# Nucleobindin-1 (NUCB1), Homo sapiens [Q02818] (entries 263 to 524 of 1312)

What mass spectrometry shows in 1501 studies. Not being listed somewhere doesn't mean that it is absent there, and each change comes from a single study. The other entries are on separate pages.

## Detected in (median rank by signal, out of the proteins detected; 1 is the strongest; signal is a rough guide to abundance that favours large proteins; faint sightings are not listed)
- KCNR cells | #1200 of 8700 (1 study)
- GP2d cells | #1000 of 6200 (1 study)
- CD4+ T cells | #1100 of 7700 (3 studies, 1100 to 1800)
- SK-MEL-147 cells | #1200 of 8000 (1 study)
- infrarenal aorta | #630 of 2300 (1 study)
- neural stem cells | #1200 of 8400 (2 studies, 990 to 1400)
- HepG2 cells | #1000 of 6000 (20 studies, middle half 810 to 1400)
- differentiated neurons | #740 of 3200 (1 study)
- carotid artery | #610 of 2200 (1 study)
- jejunal enterocytes | #1000 of 6200 (1 study)
- LS1034 cells | #1200 of 7900 (1 study)
- NCI-H1568 cells | #1100 of 7200 (1 study)
- pancreatic tumor stroma | #580 of 1900 (1 study)
- monocyte-derived mature dendritic cells (Homo sapiens with Human alphaherpesvirus 1) | #820 of 3900 (1 study)
- Purkinje cells | #770 of 3400 (1 study)
- LM3 cells | #960 of 5300 (1 study)
- mature monocyte-derived dendritic cells (Homo sapiens with human herpesvirus 1) | #810 of 3800 (1 study)
- 92-1 cells | #720 of 2900 (1 study)
- prostate cancer cells | #890 of 4500 (4 studies, 780 to 2100)
- hepatocyte-like cells | #760 of 3300 (1 study)
- pancreatic islets | #910 of 4700 (3 studies, 140 to 1200)
- 22Rv1 cells | #960 of 5100 (8 studies, middle half 620 to 1600)
- OVCAR-3 cells | #1100 of 7300 (3 studies, 510 to 1400)
- kidney tubulointerstitium | #1100 of 6800 (1 study)
- THP-1 cells (Homo sapiens with Mycobacterium marinum) | #740 of 3100 (1 study)
- OE33 cells | #900 of 4600 (2 studies, 660 to 1100)
- SK-N-SH cells (Homo sapiens with Severe acute respiratory syndrome coronavirus 2) | #910 of 4600 (1 study)
- lung airway cells | #520 of 1500 (1 study)
- dorsolateral prefrontal cortex | #720 of 2800 (1 study)
- neuroepithelial stem cells | #760 of 3200 (1 study)
- SU.86.86 cells | #1200 of 7900 (1 study)
- cancer-associated fibroblasts | #1100 of 6700 (2 studies, 310 to 1900)
- urothelial cells | #1200 of 7500 (1 study)
- iPSC-derived cardiomyocytes | #1000 of 6000 (7 studies, 540 to 1300)
- epidermis | #670 of 2400 (2 studies, 110 to 1200)
- intestinal organoid monolayers (Homo sapiens with microbial community) | #1100 of 6300 (1 study)
- COR-L24 cells | #1200 of 8500 (1 study)
- pluripotent stem cell-derived neurons | #860 of 4100 (1 study)
- HPAF-II cells | #700 of 2700 (3 studies, 660 to 900)
- hepatocytes | #810 of 3500 (7 studies, 600 to 950)
- endometrial organoids | #440 of 1100 (1 study)
- glomeruli | #540 of 1600 (3 studies, 430 to 1200)
- mature monocyte-derived dendritic cells | #840 of 3800 (1 study)
- HGEK-16 gingival keratinocytes (Homo sapiens with Aggregatibacter aphrophilus) | #780 of 3300 (1 study)
- brainstem organoids | #750 of 3000 (1 study)
- SK-HEP-1 cells | #820 of 3600 (1 study)
- brown adipocytes | #750 of 3100 (1 study)
- choroid plexus organoids | #1100 of 6300 (1 study)
- LS180 cells | #1400 of 11000 (1 study)
- VCaP cells | #1100 of 6300 (2 studies, 970 to 1200)
- monocyte-derived mature dendritic cells (Homo sapiens with Human alphaherpesvirus 2) | #860 of 3900 (1 study)
- OV231 cells | #1200 of 7200 (1 study)
- renal proximal tubular epithelial cells | #1200 of 7500 (1 study)
- cultured cancer cells | #1300 of 8300 (1 study)
- brain endothelial cells | #1300 of 8500 (1 study)
- transplanted colon organoids | #950 of 4700 (1 study)
- colon cancer cells | #1100 of 6100 (1 study)
- AMO-1 cells | #870 of 3900 (2 studies, 760 to 970)
- brain organoids (Homo sapiens with Oropouche virus) | #1000 of 5200 (1 study)
- SK-N-SH cells | #800 of 3300 (1 study)
- A549-ACE2 cells (Homo sapiens with Severe acute respiratory syndrome-related coronavirus) | #1000 of 5700 (1 study)
- HFFF2 cells (Homo sapiens with Human betaherpesvirus 5) | #1100 of 6800 (1 study)
- ReN-derived astrocytes | #670 of 2300 (1 study)
- Hep3B2.1-7 cells | #1100 of 6600 (1 study)
- alveolar type 2 epithelial cells | #710 of 2600 (1 study)
- adrenal gland | #1100 of 6300 (3 studies, 840 to 1700)
- iPSC-derived macrophages | #940 of 4500 (4 studies, 680 to 1100)
- A549-ACE2 cells (Homo sapiens with Severe acute respiratory syndrome coronavirus 2) | #1100 of 5700 (3 studies, 890 to 1300)
- HMC3 cells | #1300 of 8100 (2 studies, 520 to 2000)
- MKL-1 cells (Homo sapiens with Merkel cell polyomavirus) | #880 of 3900 (1 study)
- entorhinal cortex | #980 of 4800 (1 study)
- visceral adipose tissue | #670 of 2300 (3 studies, 570 to 1200)
- A549 cells (Homo sapiens with Severe acute respiratory syndrome coronavirus 2) | #900 of 4100 (4 studies, 760 to 1800)
- NCI-H1650 cells | #820 of 3300 (1 study)
- kidney organoids | #880 of 3800 (2 studies, 640 to 1100)
- Caco-2 cells (Homo sapiens with Severe acute respiratory syndrome coronavirus 2) | #1000 of 5100 (4 studies, 880 to 1700)
- prostate | #710 of 2500 (4 studies, 280 to 1000)
- TEX cells | #1200 of 6800 (1 study)
- renal proximal tubular epithelial cells (Homo sapiens with BK polyomavirus) | #1200 of 7500 (1 study)
- left atrium | #1000 of 5300 (1 study)
- perirhinal cortex | #1000 of 4900 (1 study)
- colorectal tumor | #900 of 4000 (5 studies, 700 to 1300)
- H441 cells | #1200 of 7600 (3 studies, 500 to 1600)
- mature scar | #540 of 1400 (1 study)
- cardiac organoids | #1000 of 5200 (2 studies, 980 to 1100)
- SH-SY5Y cells | #1200 of 7100 (14 studies, middle half 910 to 1500)
- neurons | #1100 of 5800 (1 study)
- UPMM2 cells | #790 of 3000 (1 study)
- Huh7 cells (Homo sapiens with Severe acute respiratory syndrome coronavirus 2) | #1100 of 5900 (2 studies, 810 to 1400)
- low-grade serous ovarian carcinoma cell lines | #1100 of 5500 (1 study)
- embryonic stem cells | #1200 of 7100 (6 studies, 680 to 3000)
- pericytes (Homo sapiens with Human immunodeficiency virus 1 with Severe acute respiratory syndrome coronavirus 2) | #1200 of 6500 (1 study)
- primary hepatocytes | #1000 of 4900 (3 studies, 800 to 2800)
- nasal epithelium ALI culture (Homo sapiens with Severe acute respiratory syndrome coronavirus 2) | #950 of 4300 (1 study)
- C3A cells | #850 of 3400 (1 study)
- hTERT RPE-1 cells | #1200 of 7100 (3 studies, 1000 to 1900)
- buccal epithelial cells | #310 of 440 (1 study)
- AC16 cells | #1200 of 6500 (2 studies, 1100 to 1200)
- KM12SM cells | #1200 of 6700 (1 study)
- pericytes | #1200 of 6500 (1 study)
- retina | #940 of 4100 (2 studies, 790 to 1100)
- nasal epithelium ALI culture | #960 of 4300 (1 study)
- mature monocyte-derived dendritic cells (Homo sapiens with human herpesvirus 2) | #910 of 3800 (1 study)
- A549-ACE2 cells | #1100 of 5700 (3 studies, 770 to 1400)
- glioblastoma cells | #1000 of 5000 (6 studies, 790 to 1400)
- dermis | #750 of 2500 (2 studies, 570 to 930)
- RPMI-8226 cells | #1000 of 4900 (3 studies, 480 to 1800)
- BEAS-2B cells | #1100 of 5100 (2 studies, 1000 to 1100)
- placenta barrier model | #1300 of 7000 (1 study)
- pluripotent stem cells | #1100 of 5600 (1 study)
- HFF-1 cells | #1000 of 4700 (4 studies, 640 to 2800)
- temporal artery | #980 of 4200 (1 study)
- urothelial cells (Homo sapiens with BK polyomavirus) | #1300 of 7500 (1 study)
- monocyte-derived mature dendritic cells | #940 of 3900 (1 study)
- double-positive cells | #1200 of 5800 (1 study)
- iPSC-derived skeletal muscle cells | #520 of 1200 (1 study)
- muscle-tendon tissue | #840 of 3000 (1 study)
- skin mast cells | #830 of 2900 (1 study)
- umbilical vein endothelial cells | #980 of 4100 (6 studies, 400 to 2000)
- 1321N1 cells | #1600 of 11000 (1 study)
- fibroblastic foci | #690 of 2000 (2 studies, 510 to 860)
- GSC456 glioblastoma stem cells | #1300 of 7000 (1 study)
- CD4+CCR6+ T cells | #1100 of 5000 (1 study)
- HepaRG cells | #720 of 2200 (3 studies, 700 to 850)
- foreskin fibroblasts | #840 of 3000 (3 studies, 420 to 1100)
- gingival crevicular fluid (Homo sapiens with microbial community) | #770 of 2500 (1 study)
- AC16 cells (Homo sapiens with Severe acute respiratory syndrome coronavirus 2) | #1000 of 4400 (1 study)
- liver metastasis | #1300 of 7000 (1 study)
- breast | #1000 of 4200 (4 studies, 860 to 1600)
- meningioma | #630 of 1600 (2 studies, 250 to 1000)
- blood serum | #360 of 520 (1 study)
- stratum corneum | #940 of 3500 (1 study)
- astrocytes | #1000 of 4000 (3 studies, 900 to 1200)
- OMM2.5 cells | #920 of 3400 (1 study)
- kidney | #880 of 3100 (8 studies, middle half 770 to 980)
- adipose-derived stem cells | #880 of 3100 (1 study)
- Huh7 cells | #1300 of 7300 (10 studies, middle half 1300 to 1600)
- HPAC cells | #780 of 2400 (3 studies, 760 to 1100)
- SCC13 cells | #1000 of 4400 (1 study)
- iPSC-derived midbrain dopaminergic neurons | #1300 of 6800 (2 studies, 710 to 1900)
- lung | #910 of 3200 (10 studies, middle half 590 to 1100)
- lung tumor | #1100 of 4700 (5 studies, 700 to 2000)
- kidney cortex | #900 of 3100 (3 studies, 410 to 1400)
- OKF6/TERT1 cells | #1000 of 4100 (1 study)
- glioblastoma tumor | #910 of 3100 (1 study)
- giant cell tumor of bone cells | #1400 of 7000 (1 study)
- testis | #1200 of 5700 (1 study)
- SK-MEL-2 cells | #1300 of 6600 (1 study)
- JHOC-5 cells | #1300 of 6900 (2 studies, 1100 to 1600)
- MDA-MB-231 cells | #1000 of 4100 (34 studies, middle half 700 to 1600)
- organotypic epidermis | #1300 of 6700 (1 study)
- hepatocyte spheroids | #920 of 3200 (3 studies, 730 to 980)
- SIG-M5 cells | #1200 of 5800 (1 study)
- melanoma | #1400 of 7300 (3 studies, 570 to 1600)
- occipital artery | #1100 of 4200 (1 study)
- honeycomb cyst airway | #980 of 3500 (1 study)
- Hs68 cells | #560 of 1200 (1 study)
- oral squamous cell carcinoma tissue | #680 of 1700 (1 study)
- telencephalic organoids | #1300 of 5900 (1 study)
- duodenum | #600 of 1300 (2 studies, 500 to 700)
- cortical neurons | #770 of 2200 (1 study)
- peripheral blood leukemia cells | #1200 of 5600 (3 studies, 1100 to 1400)
- medulloblastoma | #1500 of 7700 (2 studies, 990 to 1900)
- OMM2.3 cells | #950 of 3300 (1 study)
- BT-20 cells | #1300 of 6000 (2 studies, 860 to 1700)
- pericytes (Homo sapiens with Severe acute respiratory syndrome coronavirus 2) | #1300 of 6500 (1 study)
- bile | #750 of 2000 (2 studies, 220 to 1300)
- intestine | #810 of 2400 (2 studies, 320 to 1300)
- decidua | #730 of 1900 (1 study)
- cholangiocytes | #1400 of 7500 (1 study)
- epithelium overlying fibroblastic foci | #840 of 2500 (1 study)
- exocrine pancreas parenchyma | #830 of 2500 (1 study)
- KGN cells | #1100 of 4100 (3 studies, 450 to 1300)
- saliva (microbial community with Homo sapiens) | #630 of 1400 (1 study)
- DAOY cells | #1300 of 5900 (2 studies, 1100 to 1500)
- SNU-423 cells | #1400 of 6600 (1 study)
- epidermal keratinocytes | #860 of 2600 (2 studies, 430 to 1300)
- Capan-2 cells | #830 of 2400 (3 studies, 690 to 960)
- peripheral blood AML blasts | #1300 of 5500 (1 study)
- keratinocytes | #1100 of 4100 (6 studies, 800 to 1500)
- HEK293T cells (Homo sapiens with Severe acute respiratory syndrome coronavirus 2) | #1200 of 5200 (1 study)
- iPSC-derived astrocytes | #1400 of 6800 (4 studies, 430 to 2000)
- SCC-25 cells | #970 of 3300 (1 study)
- limbal epithelial stem cells | #1100 of 4100 (1 study)
- HaCaT cells | #970 of 3200 (8 studies, middle half 880 to 1300)
- T-REx-293 cells | #1600 of 8900 (1 study)
- intracellular in epithelial cells (Pseudomonas aeruginosa with Homo sapiens) | #1100 of 4200 (1 study)
- bone marrow mesenchymal progenitor cells | #1000 of 3500 (1 study)
- PSN1 cells | #1600 of 8900 (1 study)
- bone marrow plasma cells | #1200 of 4900 (2 studies, 790 to 1600)
- sonicate fluid | #910 of 2700 (1 study)
- epithelial cells | #930 of 2900 (1 study)
- iPS cells | #1000 of 3400 (5 studies, 820 to 1300)
- HCT116 cells | #1300 of 5400 (32 studies, middle half 950 to 1700)
- prostate tumor orthograft (Homo sapiens with Mus musculus) | #950 of 3000 (1 study)
- AsPC-1 cells | #1100 of 4000 (3 studies, 820 to 2300)
- NALM-6 cells | #1600 of 8100 (1 study)
- endometrial stromal cells | #630 of 1300 (1 study)
- T cells | #1100 of 4100 (4 studies, 800 to 1400)
- MCF7 cells | #1200 of 4600 (29 studies, middle half 840 to 1700)
- neutrophils | #980 of 3100 (4 studies, 790 to 1200)
- activated CD4+ T cells | #1000 of 3400 (1 study)
- colon organoids | #1000 of 3300 (3 studies, 990 to 1400)
- MCF10A cells | #1200 of 4500 (10 studies, middle half 1100 to 1600)
- Burkitt lymphoma tumor | #1200 of 4900 (1 study)
- dentate gyrus | #1300 of 4900 (1 study)
- oral squamous cell carcinoma | #1200 of 4600 (1 study)
- Panc-1 cells | #1400 of 5900 (7 studies, 1100 to 2200)
- induced regulatory T cells | #1100 of 3500 (1 study)
- iPSC-derived midbrain progenitor cells | #1500 of 6700 (1 study)
- CHME3 cells | #1100 of 3800 (1 study)
- BE(2)-C cells | #1300 of 5400 (2 studies, 1100 to 1600)
- SK-N-SH cells (Homo sapiens with Japanese encephalitis virus) | #1000 of 3200 (1 study)
- RKO cells | #1500 of 6500 (6 studies, 1200 to 2500)
- lymph node perfusate | #700 of 1500 (1 study)
- NCI-H2030 cells | #1400 of 5600 (2 studies, 1300 to 1400)
- MDA-MB-415 cells | #1200 of 4000 (1 study)
- colon submucosa/wall | #1000 of 3000 (1 study)
- left atrial appendage | #850 of 2200 (1 study)
- skin dermal-epidermal junction | #550 of 920 (1 study)
- rectal cancer | #1200 of 4000 (1 study)
- Panc 10.05 cells | #1400 of 5500 (1 study)
- intrahepatic cholangiocarcinoma cell lines | #950 of 2700 (1 study)
- osteosarcoma cells | #1600 of 7100 (1 study)
- HCCLM3 cells | #1400 of 5800 (1 study)
- endometrium | #1200 of 4000 (1 study)
- MNT-1 cells | #1400 of 5800 (2 studies)
- MDA-MB-436 cells | #750 of 1600 (1 study)
- SK-N-SH cells (Homo sapiens with West Nile virus) | #1100 of 3200 (1 study)
- iPSC-derived microglia | #1300 of 4800 (4 studies, 900 to 3200)
- left ventricle myocardium | #970 of 2700 (3 studies, 540 to 1400)
- HBEC3-KT cells | #1300 of 4600 (1 study)
- NCI-H23 cells | #1400 of 5400 (2 studies, 1300 to 1500)
- Huh7 cells (Homo sapiens with MERS coronavirus) | #1600 of 6900 (1 study)
- proximal colon | #750 of 1600 (1 study)
- RPTEC/TERT1 cells | #1100 of 3300 (2 studies, 810 to 1400)
- NT2 cells | #1500 of 6100 (2 studies, 760 to 2200)
- tumor pericytes | #1400 of 5600 (1 study)
- naive B cells | #1100 of 3300 (2 studies, 960 to 1200)
- diffuse intrinsic pontine glioma cells | #1100 of 3300 (1 study)
- SK-N-BE(2) cells | #1500 of 6600 (2 studies, 1300 to 1800)
- maternal-fetal contact region | #670 of 1200 (1 study)
- distal colon | #760 of 1600 (1 study)
- anus | #970 of 2600 (1 study)
- U251 cells | #1400 of 5400 (3 studies, 520 to 1500)
- N/TERT keratinocytes | #1300 of 4700 (1 study)
- LP-1 cells | #1700 of 8100 (1 study)
- ovary | #1200 of 3600 (2 studies, 770 to 1600)
- Huh7 cells (Homo sapiens with SARS coronavirus) | #1600 of 6500 (1 study)
- BLM cells | #1700 of 7700 (1 study)
- IMR-32 cells | #1100 of 3200 (1 study)
- HT-1080 cells | #1400 of 5000 (5 studies, 720 to 2100)
- myotubes | #980 of 2500 (3 studies, 680 to 1500)
- blood platelets | #990 of 2600 (2 studies, 700 to 1300)
- PL-21 cells | #1500 of 5700 (1 study)
- SiHa cells (Homo sapiens with Human papillomavirus type 16) | #1200 of 3900 (1 study)
- SK-N-BE(2) cells (Homo sapiens with Human alphaherpesvirus 3) | #1500 of 5600 (1 study)
- Caco-2 cells | #1400 of 4900 (6 studies, 780 to 1700)
- HPDE cells | #990 of 2500 (1 study)
- LNCaP AI cells | #1600 of 6700 (1 study)
- 451Lu cells | #1200 of 4000 (1 study)
- placenta | #890 of 2000 (2 studies, 690 to 1100)